**Protein composition of human whole saliva from COVID-19 convalescent and pre-pandemic adults [1-153 of 306]**

Whole saliva was collected from adults who had recovered from COVID-19 and from people sampled before the pandemic. Both groups are combined here to describe what saliva generally contains. Proteins retained on a 10-kDa filter were digested and identified by shotgun mass spectrometry.

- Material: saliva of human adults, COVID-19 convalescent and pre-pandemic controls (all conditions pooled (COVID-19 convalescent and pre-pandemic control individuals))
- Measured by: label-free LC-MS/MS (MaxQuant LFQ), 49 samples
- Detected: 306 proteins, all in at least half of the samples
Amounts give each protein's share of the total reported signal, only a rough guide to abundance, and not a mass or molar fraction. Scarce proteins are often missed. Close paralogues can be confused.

AMY1A: 230000 ppm; ALB: 130000 ppm; MUC5B: 48000 ppm; CST4: 45000 ppm; PIGR: 44000 ppm; Immunoglobulin alpha-2 heavy chain (P0DOX2): 38000 ppm; AZGP1: 31000 ppm; IGHA1: 29000 ppm; Immunoglobulin kappa light chain (P0DOX7): 25000 ppm; ZG16B: 24000 ppm; PIP: 22000 ppm; IGLL5/IGLC1: 22000 ppm; PRH1: 22000 ppm; CST1: 18000 ppm; JCHAIN: 17000 ppm; CA6: 14000 ppm; DMBT1: 13000 ppm; BPIFA2: 13000 ppm; LCN1: 11000 ppm; ACTG1: 10000 ppm; CSTB: 9800 ppm; TF: 8900 ppm; IGHG1: 8200 ppm; LEG1: 7500 ppm; BPIFB2: 7000 ppm.
LTF: 7000 ppm; LPO: 6200 ppm; IGHM: 5800 ppm; CST5: 5200 ppm; CST2: 5200 ppm; IGKC: 4100 ppm; A2ML1: 3800 ppm; TCN1: 3100 ppm; S100A6: 3100 ppm; A2M: 2800 ppm; C3: 2700 ppm; BPIFB1: 2700 ppm; B2M: 2300 ppm; ENO1: 2300 ppm; CST3: 2300 ppm; TXN: 2100 ppm; GSTP1: 2000 ppm; LCP1: 1900 ppm, seen in 48 of 49; MUC7: 1600 ppm, seen in 48 of 49; LYZ: 1600 ppm; IGLC2/IGLC3: 1600 ppm; FABP5: 1600 ppm; CRNN: 1600 ppm, seen in 47 of 49; GSN: 1500 ppm; SFN: 1400 ppm.
SERPINB3: 1400 ppm, seen in 48 of 49; S100A9: 1400 ppm, seen in 48 of 49; GPI: 1400 ppm, seen in 47 of 49; PSAP: 1300 ppm; IGHG2: 1300 ppm; TPI1: 1300 ppm; LCN2: 1300 ppm; WFDC2: 1300 ppm; IGKV2-29/IGKV2D-29/IGKV2D-26: 1200 ppm, seen in 48 of 49; APOA1: 1200 ppm; DSC2: 1100 ppm; LGALS3BP: 1100 ppm; HPX: 1100 ppm; TKT: 1000 ppm, seen in 48 of 49; DBI: 1000 ppm; SERPINB1: 1000 ppm; CRISP3: 1000 ppm; IGHA2: 970 ppm; DSG3: 960 ppm, seen in 48 of 49; GAPDH: 950 ppm; HSPA1B/HSPA1A: 910 ppm; YWHAZ: 910 ppm, seen in 47 of 49; LDHA: 910 ppm, seen in 48 of 49; HP: 900 ppm, seen in 46 of 49; TIMP1: 900 ppm.
ALDOA: 900 ppm; S100A11: 890 ppm; PRB3: 840 ppm, seen in 30 of 49; IL1RN: 840 ppm; NUCB2: 840 ppm; PGD: 820 ppm, seen in 48 of 49; TALDO1: 800 ppm; PFN1: 770 ppm; FGB: 750 ppm, seen in 45 of 49; SMR3B: 720 ppm, seen in 29 of 49; ORM1: 700 ppm; IGKV3-20: 690 ppm; HSPA8: 690 ppm; PRTN3: 690 ppm, seen in 48 of 49; GC: 680 ppm; PPIA: 680 ppm, seen in 48 of 49; DEFA3/DEFA1: 680 ppm, seen in 47 of 49; PRB2: 670 ppm, seen in 28 of 49; KLK1: 650 ppm; IGKV3-15: 640 ppm; SPARCL1: 620 ppm, seen in 48 of 49; FGG: 590 ppm, seen in 45 of 49; S100A8: 580 ppm, seen in 46 of 49; H2AC20/H2AC18: 550 ppm, seen in 41 of 49; HBB: 550 ppm, seen in 35 of 49.
IGKV3-11/IGKV3D-11: 540 ppm; SPRR3: 530 ppm, seen in 48 of 49; CAP1: 530 ppm, seen in 48 of 49; PGAM1: 490 ppm, seen in 48 of 49; ACTN4: 480 ppm, seen in 43 of 49; IGHV3-7/IGHV3-48/IGHV3-11/…: 470 ppm, seen in 47 of 49; CP: 470 ppm, seen in 48 of 49; HBA1: 460 ppm, seen in 33 of 49; P4HB: 460 ppm, seen in 48 of 49; H4C1: 460 ppm, seen in 38 of 49; LYPD3: 450 ppm; CALM3/CALM2/CALM1: 440 ppm, seen in 47 of 49; DSG1: 430 ppm, seen in 43 of 49; TFF3: 420 ppm; ANXA1: 410 ppm, seen in 48 of 49; TAGLN2: 410 ppm; ACTA1/ACTC1/ACTG2/…: 400 ppm, seen in 46 of 49; PLTP: 390 ppm; SLPI: 380 ppm, seen in 46 of 49; H2BC13/H2BC14/H2BC15/…: 370 ppm, seen in 44 of 49; SBSN: 370 ppm, seen in 38 of 49; S100P: 360 ppm; S100A7: 360 ppm, seen in 48 of 49; MMP9: 350 ppm, seen in 45 of 49; IGHV3-72: 330 ppm.
BPIFA1: 330 ppm, seen in 40 of 49; MPO: 330 ppm, seen in 40 of 49; CLU: 330 ppm, seen in 48 of 49; CAT: 320 ppm, seen in 41 of 49; ORM2: 320 ppm, seen in 48 of 49; TGM3: 310 ppm, seen in 43 of 49; LTA4H: 310 ppm, seen in 43 of 49; IGHG3: 300 ppm, seen in 43 of 49; FCGBP: 300 ppm, seen in 45 of 49; CTSD: 290 ppm, seen in 48 of 49; IGLV1-47/IGLV1-44: 280 ppm; SERPINA1: 280 ppm, seen in 46 of 49; IGHV3-74/IGHV3-53/IGHV3-66/…: 270 ppm; CALML3: 270 ppm, seen in 43 of 49; KLK11: 250 ppm, seen in 46 of 49; FGA: 240 ppm, seen in 44 of 49; SPRR1A: 240 ppm, seen in 40 of 49; PEBP1: 240 ppm, seen in 48 of 49; PGK1: 240 ppm, seen in 45 of 49; PRDX6: 230 ppm, seen in 47 of 49; A1BG: 230 ppm, seen in 47 of 49; PRDX1: 230 ppm, seen in 43 of 49; ERO1A: 220 ppm, seen in 43 of 49; CD14: 220 ppm; ALDH3A1: 220 ppm, seen in 45 of 49.
GRN: 210 ppm, seen in 44 of 49; CTSB: 210 ppm, seen in 46 of 49; TMSB4X: 200 ppm, seen in 38 of 49.

Salivary gland secretions lead the list: alpha-amylase, mucin-5B, the S-type cystatins, proline-rich proteins and BPI-fold proteins. Secretory IgA is also prominent, with its heavy chains, J chain and the polymeric immunoglobulin receptor. Squamous epithelial proteins such as cornulin, serpin B3 and involucrin come from shed oral mucosa cells, and neutrophil enzymes such as myeloperoxidase and myeloblastin come from leukocytes in the mouth; albumin and other plasma proteins probably enter saliva from blood through the gums and mucosa. Values are each protein's share of the total measured intensity, not absolute amounts.